Title: Proteome of classical blood monocytes from healthy adult humans (1 to 296 of 3257)

Classical monocytes (CD14-high, CD16-negative) were sorted by flow cytometry from the blood of healthy adult volunteers and digested whole for label-free data-independent mass spectrometry. Classical monocytes are the main circulating monocyte subset. They migrate into inflamed tissues, including the injured lung, and give rise to monocyte-derived macrophages there. These donors served as controls for patients with acute respiratory distress syndrome.

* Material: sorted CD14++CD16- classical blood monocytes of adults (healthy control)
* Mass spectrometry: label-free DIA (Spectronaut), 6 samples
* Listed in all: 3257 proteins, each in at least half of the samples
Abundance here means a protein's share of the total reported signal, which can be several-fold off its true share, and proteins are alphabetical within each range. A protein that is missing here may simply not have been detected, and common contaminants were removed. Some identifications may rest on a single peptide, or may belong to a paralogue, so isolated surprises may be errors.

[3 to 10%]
* ACTB (Actin, cytoplasmic 1)
* H2BC21 (Histone H2B type 2-E)
* H4C1 (Histone H4)

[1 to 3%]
* AHNAK (Neuroblast differentiation-associated protein AHNAK)
* ANXA2 (Annexin A2)
* FLNA (Filamin-A)
* GAPDH (Glyceraldehyde-3-phosphate dehydrogenase)
* H1-4 (Histone H1.4)
* H2AC11/H2AC12/H2AC14 (Histone H2A type 1)
* H3C1/H3C15 (Histone H3.1)
* LYZ (Lysozyme C)
* MYH9 (Myosin-9)
* PFN1 (Profilin-1)
* VIM (Vimentin)

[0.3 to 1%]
* ACTN4 (Alpha-actinin-4)
* ALDOA (Fructose-bisphosphate aldolase A)
* ANXA1 (Annexin A1)
* ANXA6 (Annexin A6)
* ATP5F1A (ATP synthase F(1) complex subunit alpha, mitochondrial)
* ATP5F1B (ATP synthase F(1) complex subunit beta, mitochondrial)
* CALM1/CALM2/CALM3 (Calmodulin-1)
* CAP1 (Adenylyl cyclase-associated protein 1)
* CFL1 (Cofilin-1)
* CORO1A (Coronin-1A)
* EEF1A1 (Elongation factor 1-alpha 1)
* ENO1 (Alpha-enolase)
* H1-5 (Histone H1.5)
* H2BC12L (Histone H2B type F-S)
* HNRNPA2B1 (Heterogeneous nuclear ribonucleoproteins A2/B1)
* HNRNPC (Heterogeneous nuclear ribonucleoproteins C1/C2)
* HNRNPK (Heterogeneous nuclear ribonucleoprotein K)
* HSP90AB1 (Heat shock protein HSP 90-beta)
* HSPA1A/HSPA1B (Heat shock 70 kDa protein 1A)
* HSPA8 (Heat shock cognate 71 kDa protein)
* IQGAP1 (Ras GTPase-activating-like protein IQGAP1)
* LCP1 (Plastin-2)
* LMNB1 (Lamin-B1)
* MNDA (Myeloid cell nuclear differentiation antigen)
* MSN (Moesin)
* P4HB (Protein disulfide-isomerase)
* PGK1 (Phosphoglycerate kinase 1)
* PKM (Pyruvate kinase PKM)
* PLEC (Plectin)
* PPIA (Peptidyl-prolyl cis-trans isomerase A)
* S100A4 (Protein S100-A4)
* S100A8 (Protein S100-A8)
* S100A9 (Protein S100-A9)
* SAMHD1 (Deoxynucleoside triphosphate triphosphohydrolase SAMHD1)
* TALDO1 (Transaldolase)
* TKT (Transketolase)
* TLN1 (Talin-1)
* TMSB4X (Thymosin beta-4)
* TPM3 (Tropomyosin alpha-3 chain)
* TUBA1C (Tubulin alpha-1C chain)
* TUBB4B (Tubulin beta-4B chain)
* YWHAB (14-3-3 protein beta/alpha)

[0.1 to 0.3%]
* ACTR2 (Actin-related protein 2)
* ACTR3 (Actin-related protein 3)
* AK2 (Adenylate kinase 2, mitochondrial)
* ANXA5 (Annexin A5)
* ARHGDIB (Rho GDP-dissociation inhibitor 2)
* ARPC2 (Actin-related protein 2/3 complex subunit 2)
* CALR (Calreticulin)
* CANX (Calnexin)
* CAT (Catalase)
* CES1 (Liver carboxylesterase 1)
* CLIC1 (Chloride intracellular channel protein 1)
* CLTC (Clathrin heavy chain 1)
* CTSD (Cathepsin D)
* CYFIP1 (Cytoplasmic FMR1-interacting protein 1)
* DDX39A (ATP-dependent RNA helicase DDX39A)
* DHX9 (ATP-dependent RNA helicase A)
* DPYSL2 (Dihydropyrimidinase-related protein 2)
* DYNC1H1 (Cytoplasmic dynein 1 heavy chain 1)
* EEF2 (Elongation factor 2)
* EIF3E (Eukaryotic translation initiation factor 3 subunit E)
* EIF4A1 (Eukaryotic initiation factor 4A-I)
* F13A1 (Coagulation factor XIII A chain)
* FERMT3 (Fermitin family homolog 3)
* FLNB (Filamin-B)
* GANAB (Neutral alpha-glucosidase AB)
* GDI2 (Rab GDP dissociation inhibitor beta)
* GSN (Gelsolin)
* GSTP1 (Glutathione S-transferase P)
* H1-2 (Histone H1.2)
* HMGB1 (High mobility group protein B1)
* HMGB2 (High mobility group protein B2)
* HNRNPA1 (Heterogeneous nuclear ribonucleoprotein A1)
* HNRNPA3 (Heterogeneous nuclear ribonucleoprotein A3)
* HNRNPD (Heterogeneous nuclear ribonucleoprotein D0)
* HNRNPM (Heterogeneous nuclear ribonucleoprotein M)
* HNRNPU (Heterogeneous nuclear ribonucleoprotein U)
* HSP90AA1 (Heat shock protein HSP 90-alpha)
* HSP90B1 (Endoplasmin)
* HSPA5 (Endoplasmic reticulum chaperone BiP)
* HSPD1 (60 kDa heat shock protein, mitochondrial)
* KCTD12 (BTB/POZ domain-containing protein KCTD12)
* LDHA (L-lactate dehydrogenase A chain)
* LGALS1 (Galectin-1)
* LTA4H (Leukotriene A-4 hydrolase)
* MACROH2A1 (Core histone macro-H2A.1)
* MDH2 (Malate dehydrogenase, mitochondrial)
* MPO (Myeloperoxidase)
* MYL12B/MYL12A (Myosin regulatory light chain 12B)
* MYL6 (Myosin light polypeptide 6)
* MYL9 (Myosin regulatory light polypeptide 9)
* MYO1F (Unconventional myosin-If)
* NCL (Nucleolin)
* NME2 (Nucleoside diphosphate kinase B)
* PDIA3 (Protein disulfide-isomerase A3)
* PGAM1 (Phosphoglycerate mutase 1)
* PGD (6-phosphogluconate dehydrogenase, decarboxylating)
* PPIB (Peptidyl-prolyl cis-trans isomerase B)
* PRDX1 (Peroxiredoxin-1)
* PRKDC (DNA-dependent protein kinase catalytic subunit)
* PTMA (Prothymosin alpha)
* PTPN6 (Tyrosine-protein phosphatase non-receptor type 6)
* PTPRC (Receptor-type tyrosine-protein phosphatase C)
* RAB11B (Ras-related protein Rab-11B)
* RAB7A (Ras-related protein Rab-7a)
* RACK1 (Small ribosomal subunit protein RACK1)
* RAN (GTP-binding nuclear protein Ran)
* RBMX (RNA-binding motif protein, X chromosome)
* RDX (Radixin)
* RPL4 (Large ribosomal subunit protein uL4)
* RPS3 (Small ribosomal subunit protein uS3)
* RPS9 (Small ribosomal subunit protein uS4)
* S100A11 (Protein S100-A11)
* S100A6 (Protein S100-A6)
* SFPQ (Splicing factor, proline- and glutamine-rich)
* SND1 (Staphylococcal nuclease domain-containing protein 1)
* THBS1 (Thrombospondin-1)
* TMPO (Lamina-associated polypeptide 2, isoforms beta/gamma)
* TMSB10 (Thymosin beta-10)
* TPM4 (Tropomyosin alpha-4 chain)
* TUBA1B/TUBA1C (Tubulin alpha-1B chain)
* TUBB (Tubulin beta chain)
* UBA1 (Ubiquitin-like modifier-activating enzyme 1)
* UBB/UBC/RPS27A/… (Polyubiquitin-B)
* VCL (Vinculin)
* VCP (Transitional endoplasmic reticulum ATPase)
* WDR1 (WD repeat-containing protein 1)
* XRCC5 (X-ray repair cross-complementing protein 5)
* XRCC6 (X-ray repair cross-complementing protein 6)
* YWHAE (14-3-3 protein epsilon)
* YWHAZ (14-3-3 protein zeta/delta)
* ZYX (Zyxin)

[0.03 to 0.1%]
* ACLY (ATP-citrate synthase)
* ACO2 (Aconitate hydratase, mitochondrial)
* ACTN1 (Alpha-actinin-1)
* ALDH2 (Aldehyde dehydrogenase, mitochondrial)
* ANP32A (Acidic leucine-rich nuclear phosphoprotein 32 family member A)
* APOBR (Apolipoprotein B receptor)
* ARF3/ARF1 (ADP-ribosylation factor 3)
* ARHGDIA (Rho GDP-dissociation inhibitor 1)
* ARPC1B (Actin-related protein 2/3 complex subunit 1B)
* ARPC4 (Actin-related protein 2/3 complex subunit 4)
* ATP6V1A (V-type proton ATPase catalytic subunit A)
* ATP6V1B2 (V-type proton ATPase subunit B, brain isoform)
* CAPG (Macrophage-capping protein)
* CAPZA1 (F-actin-capping protein subunit alpha-1)
* CAPZB (F-actin-capping protein subunit beta)
* CCT2 (T-complex protein 1 subunit beta)
* CCT3 (T-complex protein 1 subunit gamma)
* CCT6A (T-complex protein 1 subunit zeta)
* CCT8 (T-complex protein 1 subunit theta)
* COPA (Coatomer subunit alpha)
* COTL1 (Coactosin-like protein)
* CS (Citrate synthase, mitochondrial)
* CTSG (Cathepsin G)
* CTSZ (Cathepsin Z)
* DDX17 (Probable ATP-dependent RNA helicase DDX17)
* DDX5 (Probable ATP-dependent RNA helicase DDX5)
* EEF1D (Elongation factor 1-delta)
* EEF1G (Elongation factor 1-gamma)
* EFHD2 (EF-hand domain-containing protein D2)
* EFTUD2 (116 kDa U5 small nuclear ribonucleoprotein component)
* EIF3A (Eukaryotic translation initiation factor 3 subunit A)
* ERP29 (Endoplasmic reticulum resident protein 29)
* FMNL1 (Formin-like protein 1)
* FUBP1 (Far upstream element-binding protein 1)
* G6PD (Glucose-6-phosphate 1-dehydrogenase)
* GLUD1 (Glutamate dehydrogenase 1, mitochondrial)
* GNAI2 (Guanine nucleotide-binding protein G(i) subunit alpha-2)
* GPI (Glucose-6-phosphate isomerase)
* GPX1 (Glutathione peroxidase 1)
* GRB2 (Growth factor receptor-bound protein 2)
* H1-10 (Histone H1.10)
* H1-3 (Histone H1.3)
* H2AZ1/H2AZ2 (Histone H2A.Z)
* HADHA (Trifunctional enzyme subunit alpha, mitochondrial)
* HADHB (Trifunctional enzyme subunit beta, mitochondrial)
* HDGF (Hepatoma-derived growth factor)
* HEXB (Beta-hexosaminidase subunit beta)
* HK1 (Hexokinase-1)
* HK3 (Hexokinase-3)
* HMGN2 (Non-histone chromosomal protein HMG-17)
* HNRNPAB (Heterogeneous nuclear ribonucleoprotein A/B)
* HNRNPH1 (Heterogeneous nuclear ribonucleoprotein H)
* HNRNPL (Heterogeneous nuclear ribonucleoprotein L)
* HNRNPR (Heterogeneous nuclear ribonucleoprotein R)
* HP1BP3 (Heterochromatin protein 1-binding protein 3)
* HSPA9 (Stress-70 protein, mitochondrial)
* IDH1 (Isocitrate dehydrogenase [NADP] cytoplasmic)
* IDH2 (Isocitrate dehydrogenase [NADP], mitochondrial)
* IFI16 (Gamma-interferon-inducible protein 16)
* ILF3 (Interleukin enhancer-binding factor 3)
* IQGAP2 (Ras GTPase-activating-like protein IQGAP2)
* ITGA2B (Integrin alpha-IIb)
* ITGAM (Integrin alpha-M)
* ITGB2 (Integrin beta-2)
* KHDRBS1 (KH domain-containing, RNA-binding, signal transduction-associated protein 1)
* KHSRP (Far upstream element-binding protein 2)
* KPNB1 (Importin subunit beta-1)
* LDHB (L-lactate dehydrogenase B chain)
* LSP1 (Lymphocyte-specific protein 1)
* MATR3 (Matrin-3)
* MTHFD1 (C-1-tetrahydrofolate synthase, cytoplasmic)
* MVP (Major vault protein)
* MYL6B (Myosin light chain 6B)
* NAGK (N-acetyl-D-glucosamine kinase)
* NCF1 (Neutrophil cytosol factor 1)
* NCF2 (Neutrophil cytosol factor 2)
* NONO (Non-POU domain-containing octamer-binding protein)
* NPM1 (Nucleophosmin)
* PA2G4 (Proliferation-associated protein 2G4)
* PABPC1 (Polyadenylate-binding protein 1)
* PCBP1 (Poly(rC)-binding protein 1)
* PDCD6IP (Programmed cell death 6-interacting protein)
* PDIA4 (Protein disulfide-isomerase A4)
* PDIA6 (Protein disulfide-isomerase A6)
* PHB1 (Prohibitin 1)
* POP1 (Ribonucleases P/MRP protein subunit POP1)
* PPBP (Platelet basic protein)
* PRDX3 (Thioredoxin-dependent peroxide reductase, mitochondrial)
* PRDX5 (Peroxiredoxin-5, mitochondrial)
* PRDX6 (Peroxiredoxin-6)
* PRKCSH (Glucosidase 2 subunit beta)
* PRPF8 (Pre-mRNA-processing-splicing factor 8)
* PRTN3 (Myeloblastin)
* PSME1 (Proteasome activator complex subunit 1)
* PTBP1 (Polypyrimidine tract-binding protein 1)
* PYCARD (Apoptosis-associated speck-like protein containing a CARD)
* PYGL (Glycogen phosphorylase, liver form)
* RAC2 (Ras-related C3 botulinum toxin substrate 2)
* RCC2 (Protein RCC2)
* RNH1 (Ribonuclease inhibitor)
* RPL10A (Large ribosomal subunit protein uL1)
* RPL11 (Large ribosomal subunit protein uL5)
* RPL13A (Large ribosomal subunit protein uL13)
* RPL18 (Large ribosomal subunit protein eL18)
* RPL22 (Large ribosomal subunit protein eL22)
* RPL23A (Large ribosomal subunit protein uL23)
* RPL5 (Large ribosomal subunit protein uL18)
* RPL6 (Large ribosomal subunit protein eL6)
* RPL7 (Large ribosomal subunit protein uL30)
* RPL7A (Large ribosomal subunit protein eL8)
* RPLP0 (Large ribosomal subunit protein uL10)
* RPLP2 (Large ribosomal subunit protein P2)
* RPN1 (Dolichyl-diphosphooligosaccharide--protein glycosyltransferase subunit 1)
* RPN2 (Dolichyl-diphosphooligosaccharide--protein glycosyltransferase subunit 2)
* RPS12 (Small ribosomal subunit protein eS12)
* RPS13 (Small ribosomal subunit protein uS15)
* RPS14 (Small ribosomal subunit protein uS11)
* RPS18 (Small ribosomal subunit protein uS13)
* RPS19 (Small ribosomal subunit protein eS19)
* RPS20 (Small ribosomal subunit protein uS10)
* RPS3A (Small ribosomal subunit protein eS1)
* RPS6 (Small ribosomal subunit protein eS6)
* RPS7 (Small ribosomal subunit protein eS7)
* RPS8 (Small ribosomal subunit protein eS8)
* RPSA (Small ribosomal subunit protein uS2)
* RTN4 (Reticulon-4)
* S100A10 (Protein S100-A10)
* SERPINB1 (Leukocyte elastase inhibitor)
* SET (Protein SET)
* SF3B3 (Splicing factor 3B subunit 3)
* SH3BGRL3 (SH3 domain-binding glutamic acid-rich-like protein 3)
* SLC25A6 (ADP/ATP translocase 3)
* SPTAN1 (Spectrin alpha chain, non-erythrocytic 1)
* SPTBN1 (Spectrin beta chain, non-erythrocytic 1)
* SRSF1 (Serine/arginine-rich splicing factor 1)
* SRSF2 (Serine/arginine-rich splicing factor 2)
* STIP1 (Stress-induced-phosphoprotein 1)
* STMN1 (Stathmin)
* SUB1 (Activated RNA polymerase II transcriptional coactivator p15)
* SYNCRIP (Heterogeneous nuclear ribonucleoprotein Q)
* TAGLN2 (Transgelin-2)
* TCP1 (T-complex protein 1 subunit alpha)
* THRAP3 (Thyroid hormone receptor-associated protein 3)
* TUFM (Elongation factor Tu, mitochondrial)
* TXN (Thioredoxin)
* TYMP (Thymidine phosphorylase)
* WIPF1 (WAS/WASL-interacting protein family member 1)
* YWHAG (14-3-3 protein gamma)
* YWHAH (14-3-3 protein eta)

The most abundant proteins are cytoskeletal (actin, vimentin, myosin-9, filamin-A, plastin-2) and core histones, alongside glycolytic enzymes. Myeloid markers such as lysozyme, the S100-A8/A9 calprotectin pair and MNDA also rank near the top, as expected for monocytes.